## Rattus norvegicus Tff3 – Trefoil factor 3

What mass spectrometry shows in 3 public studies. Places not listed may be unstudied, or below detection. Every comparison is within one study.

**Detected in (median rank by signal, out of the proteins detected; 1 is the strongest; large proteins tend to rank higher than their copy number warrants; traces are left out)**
• intestinal fluid — #34 of 480 (1 study)
• INS-1 cells — #2400 of 4600 (1 study)

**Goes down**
• bile acid diet (1% w/w, 10 days) vs control diet [colonic epithelial cells isolated from male Wistar Munich rats]: 1.7x (n=5)